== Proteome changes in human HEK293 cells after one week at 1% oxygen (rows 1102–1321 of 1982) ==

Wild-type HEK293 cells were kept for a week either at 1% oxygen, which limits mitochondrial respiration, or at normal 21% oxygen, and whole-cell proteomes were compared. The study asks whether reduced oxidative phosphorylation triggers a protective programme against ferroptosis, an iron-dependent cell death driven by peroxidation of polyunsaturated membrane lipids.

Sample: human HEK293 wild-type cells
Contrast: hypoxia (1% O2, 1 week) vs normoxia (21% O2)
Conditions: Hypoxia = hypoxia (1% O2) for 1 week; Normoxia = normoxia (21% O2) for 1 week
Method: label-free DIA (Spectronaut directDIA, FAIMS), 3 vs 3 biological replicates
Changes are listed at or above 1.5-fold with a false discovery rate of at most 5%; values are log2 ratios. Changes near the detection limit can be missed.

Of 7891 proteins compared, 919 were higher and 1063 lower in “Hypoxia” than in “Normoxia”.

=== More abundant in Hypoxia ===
SDF2 (Stromal cell-derived factor 2) [Q99470]: +0.8, 3/3 agree; SUPT4H1 (Transcription elongation factor SPT4) [P63272]: +0.8, 3/3 agree; DGLUCY (D-glutamate cyclase, mitochondrial) [Q7Z3D6]: +0.8, 3/3 agree; HLA-DQB1 (HLA class II histocompatibility antigen, DQ beta 1 chain) [P01920]: +0.8, 3/3 agree; ACTC1 (Actin, alpha cardiac muscle 1) [P68032]: +0.8, 3/3 agree; ANXA1 (Annexin A1) [P04083]: +0.8, 3/3 agree; RAB29 (Ras-related protein Rab-7L1) [O14966]: +0.8, 3/3 agree; ARL8B (ADP-ribosylation factor-like protein 8B) [Q9NVJ2]: +0.8, 3/3 agree; ENO2 (Gamma-enolase) [P09104]: +0.8, 3/3 agree; RETREG3 (Reticulophagy regulator 3) [Q86VR2]: +0.8, 3/3 agree; FZR1 (Fizzy-related protein homolog) [Q9UM11]: +0.8, 2/2 agree; BCL2L2 (Bcl-2-like protein 2) [Q92843]: +0.8, 3/3 agree; RRAS2 (Ras-related protein R-Ras2) [P62070]: +0.8, 3/3 agree; FXR2 (RNA-binding protein FXR2) [P51116]: +0.8, 3/3 agree; NIPSNAP1 (Protein NipSnap homolog 1) [Q9BPW8]: +0.8, 3/3 agree.
SLC25A22 (Mitochondrial glutamate carrier 1) [Q9H936]: +0.8, 3/3 agree; POLR2M (DNA-directed RNA polymerase II subunit GRINL1A) [P0CAP2]: +0.8, 2/2 agree; RABEPK (Rab9 effector protein with kelch motifs) [Q7Z6M1]: +0.8, 3/3 agree; GPR155 (Lysosomal cholesterol signaling protein) [Q7Z3F1]: +0.8, 3/3 agree; CTBS (Di-N-acetylchitobiase) [Q01459]: +0.8, 3/3 agree; ADGRE5 (Adhesion G protein-coupled receptor E5) [P48960]: +0.8, 3/3 agree; SPECC1 (Cytospin-B) [Q5M775]: +0.8, 3/3 agree; LMNA (Prelamin-A/C) [P02545]: +0.8, 3/3 agree; VDAC2 (Non-selective voltage-gated ion channel VDAC2) [P45880]: +0.8, 3/3 agree; MEPCE (7SK snRNA methylphosphate capping enzyme) [Q7L2J0]: +0.8, 3/3 agree; TMEM104 (Transmembrane protein 104) [Q8NE00]: +0.8, 3/3 agree; ITPKB (Inositol-trisphosphate 3-kinase B) [P27987]: +0.8, 3/3 agree; PI4K2A (Phosphatidylinositol 4-kinase type 2-alpha) [Q9BTU6]: +0.8, 3/3 agree; PTGR3 (Prostaglandin reductase 3) [Q8N4Q0]: +0.8, 3/3 agree; PARL (Presenilin-associated rhomboid-like protein, mitochondrial) [Q9H300]: +0.8, 3/3 agree.
CSRP2 (Cysteine and glycine-rich protein 2) [Q16527]: +0.8, 3/3 agree; AHDC1 (Transcription factor Gibbin) [Q5TGY3]: +0.8, 3/3 agree; SDC4 (Syndecan-4) [P31431]: +0.8, 3/3 agree; CDCA8 (Borealin) [Q53HL2]: +0.8, 3/3 agree; SOD2 (Superoxide dismutase [Mn], mitochondrial) [P04179]: +0.8, 3/3 agree; DHRSX (Polyprenol dehydrogenase) [Q8N5I4]: +0.8, 3/3 agree; ISOC2 (Isochorismatase domain-containing protein 2) [Q96AB3]: +0.8, 3/3 agree; MTHFD2 (Bifunctional methylenetetrahydrofolate dehydrogenase/cyclohydrolase, mitochondrial) [P13995]: +0.8, 3/3 agree; DKC1 (H/ACA ribonucleoprotein complex subunit DKC1) [O60832]: +0.8, 3/3 agree; OSTM1 (Osteopetrosis-associated transmembrane protein 1) [Q86WC4]: +0.8, 3/3 agree; FAHD1 (Oxaloacetate tautomerase FAHD1, mitochondrial) [Q6P587]: +0.8, 3/3 agree; PTDSS1 (Phosphatidylserine synthase 1) [P48651]: +0.8, 3/3 agree; PDXP (Chronophin) [Q96GD0]: +0.8, 3/3 agree; PTAR1 (Protein prenyltransferase alpha subunit repeat-containing protein 1) [Q7Z6K3]: +0.8, 2/2 agree; FOXO3B (Forkhead box protein O3B) [A0A2Z4LIS9]: +0.8, 3/3 agree.
ESPL1 (Separin) [Q14674]: +0.8, 3/3 agree; HSPA2 (Heat shock-related 70 kDa protein 2) [P54652]: +0.8, 3/3 agree; IARS2 (Isoleucine--tRNA ligase, mitochondrial) [Q9NSE4]: +0.8, 3/3 agree; PGS1 (CDP-diacylglycerol--glycerol-3-phosphate 3-phosphatidyltransferase, mitochondrial) [Q32NB8]: +0.8, 3/3 agree; PLAGL2 (Zinc finger protein PLAGL2) [Q9UPG8]: +0.8, 3/3 agree; PDCD6 (Programmed cell death protein 6) [O75340]: +0.8, 3/3 agree; EIF1AD (Probable RNA-binding protein EIF1AD) [Q8N9N8]: +0.8, 3/3 agree; PIP4P1 (Type 1 phosphatidylinositol 4,5-bisphosphate 4-phosphatase) [Q86T03]: +0.8, 3/3 agree; CERS5 (Ceramide synthase 5) [Q8N5B7]: +0.8, 3/3 agree; CYC1 (Cytochrome c1, heme protein, mitochondrial) [P08574]: +0.8, 3/3 agree; RAB33B (Ras-related protein Rab-33B) [Q9H082]: +0.8, 3/3 agree; EAF1 (ELL-associated factor 1) [Q96JC9]: +0.8, 3/3 agree; ANP32E (Acidic leucine-rich nuclear phosphoprotein 32 family member E) [Q9BTT0]: +0.8, 3/3 agree; GDAP1 (Ganglioside-induced differentiation-associated protein 1) [Q8TB36]: +0.8, 3/3 agree; DNAJB2 (DnaJ homolog subfamily B member 2) [P25686]: +0.8, 3/3 agree.
SYNGR3 (Synaptogyrin-3) [O43761]: +0.8, 3/3 agree; DNAJC19 (Mitochondrial import inner membrane translocase subunit TIM14) [Q96DA6]: +0.8, 3/3 agree; NT5DC3 (5'-nucleotidase domain-containing protein 3) [Q86UY8]: +0.8, 3/3 agree; NOPCHAP1 (NOP protein chaperone 1) [Q8N5I9]: +0.8, 3/3 agree; ZBTB21 (Zinc finger and BTB domain-containing protein 21) [Q9ULJ3]: +0.8, 3/3 agree; FKBP11 (Peptidyl-prolyl cis-trans isomerase FKBP11) [Q9NYL4]: +0.8, 3/3 agree; DFFB (DNA fragmentation factor subunit beta) [O76075]: +0.8, 3/3 agree; SFXN4 (Sideroflexin-4) [Q6P4A7]: +0.8, 3/3 agree; COA6 (Cytochrome c oxidase assembly factor 6 homolog) [Q5JTJ3]: +0.8, 3/3 agree; IER3IP1 (Immediate early response 3-interacting protein 1) [Q9Y5U9]: +0.8, 3/3 agree; RPIA (Ribose-5-phosphate isomerase) [P49247]: +0.8, 3/3 agree; LRRC8D (Volume-regulated anion channel subunit LRRC8D) [Q7L1W4]: +0.8, 3/3 agree; ATP6V0A1 (V-type proton ATPase 116 kDa subunit a 1) [Q93050]: +0.8, 3/3 agree; EEF1A2 (Elongation factor 1-alpha 2) [Q05639]: +0.8, 3/3 agree; NOP10 (H/ACA ribonucleoprotein complex subunit 3) [Q9NPE3]: +0.8, 3/3 agree.
ABCC10 (ATP-binding cassette sub-family C member 10) [Q5T3U5]: +0.8, 3/3 agree; RFT1 (Man(5)GlcNAc(2)-PP-dolichol translocation protein RFT1) [Q96AA3]: +0.8, 3/3 agree; GPANK1 (G patch domain and ankyrin repeat-containing protein 1) [O95872]: +0.8, 3/3 agree; PLEKHH2 (Pleckstrin homology domain-containing family H member 2) [Q8IVE3]: +0.8, 3/3 agree; NOL3 (Nucleolar protein 3) [O60936]: +0.8, 3/3 agree; GLB1 (Beta-galactosidase) [P16278]: +0.8, 3/3 agree; AGPAT1 (1-acyl-sn-glycerol-3-phosphate acyltransferase alpha) [Q99943]: +0.8, 3/3 agree; ABHD17B (Alpha/beta hydrolase domain-containing protein 17B) [Q5VST6]: +0.8, 3/3 agree; LRRC14 (Leucine-rich repeat-containing protein 14) [Q15048]: +0.8, 3/3 agree; MICB (MHC class I polypeptide-related sequence B) [Q29980]: +0.8, 3/3 agree; DNM3 (Dynamin-3) [Q9UQ16]: +0.8, 3/3 agree; ABHD11 (sn-1-specific diacylglycerol lipase ABHD11) [Q8NFV4]: +0.8, 3/3 agree; MAP1S (Microtubule-associated protein 1S) [Q66K74]: +0.8, 3/3 agree; ZRANB2 (Zinc finger Ran-binding domain-containing protein 2) [O95218]: +0.8, 3/3 agree; PROCR (Endothelial protein C receptor) [Q9UNN8]: +0.8, 3/3 agree.
SRSF8 (Serine/arginine-rich splicing factor 8) [Q9BRL6]: +0.8, 3/3 agree; KALRN (Kalirin) [O60229]: +0.8, 3/3 agree; PALM3 (Paralemmin-3) [A6NDB9]: +0.8, 3/3 agree; TMEM208 (Transmembrane protein 208) [Q9BTX3]: +0.8, 3/3 agree; SARS2 (Serine--tRNA ligase, mitochondrial) [Q9NP81]: +0.8, 3/3 agree; PTGR1 (Prostaglandin reductase 1) [Q14914]: +0.8, 3/3 agree; RYBP (RING1 and YY1-binding protein) [Q8N488]: +0.8, 3/3 agree; NANS (N-acetylneuraminate-9-phosphate synthase) [Q9NR45]: +0.8, 3/3 agree; LZTS2 (Leucine zipper putative tumor suppressor 2) [Q9BRK4]: +0.8, 3/3 agree; PPP1R11 (E3 ubiquitin-protein ligase PPP1R11) [O60927]: +0.8, 3/3 agree; COTL1 (Coactosin-like protein) [Q14019]: +0.8, 3/3 agree; SMAP (Small acidic protein) [O00193]: +0.8, 3/3 agree; EPHX4 (Epoxide hydrolase 4) [Q8IUS5]: +0.7, 3/3 agree; ACOT9 (Acyl-coenzyme A thioesterase 9, mitochondrial) [Q9Y305]: +0.7, 3/3 agree; FAM241A (Uncharacterized protein FAM241A) [Q8N8J7]: +0.7, 3/3 agree.
TACC3 (Transforming acidic coiled-coil-containing protein 3) [Q9Y6A5]: +0.7, 3/3 agree; ELF1 (ETS-related transcription factor Elf-1) [P32519]: +0.7, 3/3 agree; TMEM11 (Transmembrane protein 11, mitochondrial) [P17152]: +0.7, 3/3 agree; DUS3L (tRNA-dihydrouridine(47) synthase [NAD(P)(+)]-like) [Q96G46]: +0.7, 3/3 agree; UQCR10 (Cytochrome b-c1 complex subunit 9) [Q9UDW1]: +0.7, 3/3 agree.

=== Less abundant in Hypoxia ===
TPP2 (Tripeptidyl-peptidase 2) [P29144]: -0.8, 3/3 agree; ZFHX3 (Zinc finger homeobox protein 3) [Q15911]: -0.8, 3/3 agree; PTRH1 (Peptidyl-tRNA hydrolase) [Q86Y79]: -0.8, 3/3 agree; GLCE (D-glucuronyl C5-epimerase) [O94923]: -0.8, 3/3 agree; SIL1 (Nucleotide exchange factor SIL1) [Q9H173]: -0.8, 3/3 agree; KLHL22 (Kelch-like protein 22) [Q53GT1]: -0.8, 3/3 agree; RALGPS2 (Ras-specific guanine nucleotide-releasing factor RalGPS2) [Q86X27]: -0.8, 2/2 agree; PTGFRN (Prostaglandin F2 receptor negative regulator) [Q9P2B2]: -0.8, 3/3 agree; DNMT1 (DNA (cytosine-5)-methyltransferase 1) [P26358]: -0.8, 3/3 agree; BTRC (F-box/WD repeat-containing protein 1A) [Q9Y297]: -0.8, 2/2 agree; RASEF (Ras and EF-hand domain-containing protein) [Q8IZ41]: -0.8, 3/3 agree.
MTBP (Mdm2-binding protein) [Q96DY7]: -0.8, 2/2 agree; LAMB1 (Laminin subunit beta-1) [P07942]: -0.8, 3/3 agree; GKAP1 (G kinase-anchoring protein 1) [Q5VSY0]: -0.8, 3/3 agree; GATA6 (Transcription factor GATA-6) [Q92908]: -0.8, 3/3 agree; USP16 (Ubiquitin carboxyl-terminal hydrolase 16) [Q9Y5T5]: -0.8, 3/3 agree; GZF1 (GDNF-inducible zinc finger protein 1) [Q9H116]: -0.8, 3/3 agree; ARMC9 (LisH domain-containing protein ARMC9) [Q7Z3E5]: -0.8, 2/2 agree; BOD1 (Biorientation of chromosomes in cell division protein 1) [Q96IK1]: -0.8, 3/3 agree; SHKBP1 (SH3KBP1-binding protein 1) [Q8TBC3]: -0.8, 3/3 agree; CCDC106 (Coiled-coil domain-containing protein 106) [Q9BWC9]: -0.8, 2/2 agree; ARRDC1 (Arrestin domain-containing protein 1) [Q8N5I2]: -0.8, 3/3 agree.
OGT (UDP-N-acetylglucosamine--peptide N-acetylglucosaminyltransferase 110 kDa subunit) [O15294]: -0.8, 3/3 agree; COQ8B (Atypical kinase COQ8B, mitochondrial) [Q96D53]: -0.8, 3/3 agree; ABI2 (Abl interactor 2) [Q9NYB9]: -0.8, 3/3 agree; ATG14 (Beclin 1-associated autophagy-related key regulator) [Q6ZNE5]: -0.8, 2/2 agree; ATP23 (Mitochondrial inner membrane protease ATP23 homolog) [Q9Y6H3]: -0.8, 3/3 agree; HGH1 (Protein HGH1 homolog) [Q9BTY7]: -0.8, 3/3 agree; GUCY1A2 (Guanylate cyclase soluble subunit alpha-2) [P33402]: -0.8, 2/2 agree; DNPH1 (5-hydroxymethyl-dUMP N-hydrolase) [O43598]: -0.8, 3/3 agree; POLE (DNA polymerase epsilon catalytic subunit A) [Q07864]: -0.8, 3/3 agree; TRIP12 (E3 ubiquitin-protein ligase TRIP12) [Q14669]: -0.8, 3/3 agree; RPS21 (Small ribosomal subunit protein eS21) [P63220]: -0.8, 3/3 agree.
RIF1 (Telomere-associated protein RIF1) [Q5UIP0]: -0.8, 3/3 agree; MVK (Mevalonate kinase) [Q03426]: -0.8, 3/3 agree; IGFBP7 (Insulin-like growth factor-binding protein 7) [Q16270]: -0.8, 3/3 agree; STAT3 (Signal transducer and activator of transcription 3) [P40763]: -0.8, 3/3 agree; UNC93B1 (Protein unc-93 homolog B1) [Q9H1C4]: -0.8, 2/2 agree; ANTXR1 (Anthrax toxin receptor 1) [Q9H6X2]: -0.8, 3/3 agree; GALNT7 (N-acetylgalactosaminyltransferase 7) [Q86SF2]: -0.8, 3/3 agree; MCRIP1 (Mapk-regulated corepressor-interacting protein 1) [C9JLW8]: -0.8, 3/3 agree; ARFGAP2 (ADP-ribosylation factor GTPase-activating protein 2) [Q8N6H7]: -0.8, 3/3 agree; OGFRL1 (Opioid growth factor receptor-like protein 1) [Q5TC84]: -0.8, 3/3 agree; MON2 (Protein MON2 homolog) [Q7Z3U7]: -0.8, 3/3 agree.
NDOR1 (NADPH-dependent diflavin oxidoreductase 1) [Q9UHB4]: -0.8, 2/2 agree; SLC4A4 (Electrogenic sodium bicarbonate cotransporter 1) [Q9Y6R1]: -0.8, 3/3 agree; GBF1 (Golgi-specific brefeldin A-resistance guanine nucleotide exchange factor 1) [Q92538]: -0.8, 3/3 agree; NME4 (Nucleoside diphosphate kinase, mitochondrial) [O00746]: -0.8, 3/3 agree; ILRUN (Protein ILRUN) [Q9H6K1]: -0.8, 2/2 agree; DIAPH2 (Protein diaphanous homolog 2) [O60879]: -0.8, 3/3 agree; MAP2K6 (Dual specificity mitogen-activated protein kinase kinase 6) [P52564]: -0.8, 3/3 agree; KIAA0319L (Dyslexia-associated protein KIAA0319-like protein) [Q8IZA0]: -0.8, 3/3 agree; IFNAR1 (Interferon alpha/beta receptor 1) [P17181]: -0.8, 2/2 agree; NBEA (Neurobeachin) [Q8NFP9]: -0.8, 3/3 agree; ESCO1 (N-acetyltransferase ESCO1) [Q5FWF5]: -0.8, 3/3 agree.
LIFR (Leukemia inhibitory factor receptor) [P42702]: -0.8, 3/3 agree; ZNF483 (Zinc finger protein 483) [Q8TF39]: -0.8, 3/3 agree; HECTD4 (Probable E3 ubiquitin-protein ligase HECTD4) [Q9Y4D8]: -0.8, 3/3 agree; ZNFX1 (NFX1-type zinc finger-containing protein 1) [Q9P2E3]: -0.8, 2/2 agree; ADAM9 (Disintegrin and metalloproteinase domain-containing protein 9) [Q13443]: -0.8, 3/3 agree; ITFG1 (T-cell immunomodulatory protein) [Q8TB96]: -0.8, 3/3 agree; RTTN (Rotatin) [Q86VV8]: -0.8, 3/3 agree; COL18A1 (Collagen alpha-1(XVIII) chain) [P39060]: -0.8, 3/3 agree; COL4A2 (Collagen alpha-2(IV) chain) [P08572]: -0.8, 3/3 agree; PBX1 (Pre-B-cell leukemia transcription factor 1) [P40424]: -0.8, 3/3 agree; NECTIN3 (Nectin-3) [Q9NQS3]: -0.8, 3/3 agree.
SHPRH (E3 ubiquitin-protein ligase SHPRH) [Q149N8]: -0.8, 2/2 agree; CKS2 (Cyclin-dependent kinases regulatory subunit 2) [P33552]: -0.8, 3/3 agree; AP1G2 (AP-1 complex subunit gamma-like 2) [O75843]: -0.8, 3/3 agree; FAM168A (Protein FAM168A) [Q92567]: -0.8, 3/3 agree; AMFR (E3 ubiquitin-protein ligase AMFR) [Q9UKV5]: -0.8, 3/3 agree; DBI (Acyl-CoA-binding protein) [P07108]: -0.8, 3/3 agree; EFNB3 (Ephrin-B3) [Q15768]: -0.8, 3/3 agree; BCL2L12 (Bcl-2-like protein 12) [Q9HB09]: -0.8, 3/3 agree; TRAPPC1 (Trafficking protein particle complex subunit 1) [Q9Y5R8]: -0.8, 3/3 agree; HOXD11 (Homeobox protein Hox-D11) [P31277]: -0.8, 2/2 agree; SALL1 (Sal-like protein 1) [Q9NSC2]: -0.8, 3/3 agree.
JPT1 (Jupiter microtubule associated homolog 1) [Q9UK76]: -0.8, 3/3 agree; MELK (Maternal embryonic leucine zipper kinase) [Q14680]: -0.8, 3/3 agree; BCL11A (BCL11 transcription factor A) [Q9H165]: -0.8, 3/3 agree; SIMC1 (SUMO-interacting motif-containing protein 1) [Q8NDZ2]: -0.8, 3/3 agree; SECISBP2 (Selenocysteine insertion sequence-binding protein 2) [Q96T21]: -0.8, 3/3 agree; HERC2 (E3 ubiquitin-protein ligase HERC2) [O95714]: -0.8, 3/3 agree; STAU2 (Double-stranded RNA-binding protein Staufen homolog 2) [Q9NUL3]: -0.8, 3/3 agree; SLC35B2 (Adenosine 3'-phospho 5'-phosphosulfate transporter 1) [Q8TB61]: -0.8, 3/3 agree; CETN3 (Centrin-3) [O15182]: -0.8, 3/3 agree; OSBP2 (Oxysterol-binding protein 2) [Q969R2]: -0.8, 2/2 agree; FKBP9 (Peptidyl-prolyl cis-trans isomerase FKBP9) [O95302]: -0.8, 3/3 agree.
MCF2L (Guanine nucleotide exchange factor DBS) [O15068]: -0.8, 3/3 agree; ABAT (4-aminobutyrate aminotransferase, mitochondrial) [P80404]: -0.8, 3/3 agree; APLP2 (Amyloid beta precursor like protein 2) [Q06481]: -0.8, 3/3 agree; RASSF2 (Ras association domain-containing protein 2) [P50749]: -0.8, 3/3 agree; ZNG1B/ZNG1A (Zinc-regulated GTPase metalloprotein activator 1B) [Q8IUF1]: -0.8, 3/3 agree; IQGAP3 (Ras GTPase-activating-like protein IQGAP3) [Q86VI3]: -0.8, 3/3 agree; LRCH2 (Leucine-rich repeat and calponin homology domain-containing protein 2) [Q5VUJ6]: -0.8, 3/3 agree; BRAP (BRCA1-associated protein) [Q7Z569]: -0.8, 3/3 agree; MAN1A2 (Mannosyl-oligosaccharide 1,2-alpha-mannosidase IB) [O60476]: -0.8, 3/3 agree; ZCRB1 (Zinc finger CCHC-type and RNA-binding motif-containing protein 1) [Q8TBF4]: -0.8, 3/3 agree; SLC35A1 (CMP-sialic acid transporter) [P78382]: -0.8, 2/2 agree.
PRMT7 (Protein arginine N-methyltransferase 7) [Q9NVM4]: -0.8, 3/3 agree; ANKHD1 (Ankyrin repeat and KH domain-containing protein 1) [Q8IWZ3]: -0.8, 3/3 agree; FCSK (L-fucose kinase) [Q8N0W3]: -0.8, 3/3 agree; GATAD2B (Transcriptional repressor p66-beta) [Q8WXI9]: -0.8, 3/3 agree; USP13 (Ubiquitin carboxyl-terminal hydrolase 13) [Q92995]: -0.8, 3/3 agree; TBC1D15 (TBC1 domain family member 15) [Q8TC07]: -0.8, 3/3 agree; NCDN (Neurochondrin) [Q9UBB6]: -0.8, 3/3 agree; CENPK (Centromere protein K) [Q9BS16]: -0.8, 3/3 agree; EIF2A (Eukaryotic translation initiation factor 2A) [Q9BY44]: -0.8, 3/3 agree; TSPAN33 (Tetraspanin-33) [Q86UF1]: -0.8, 3/3 agree; ASF1A (Histone chaperone ASF1A) [Q9Y294]: -0.8, 3/3 agree.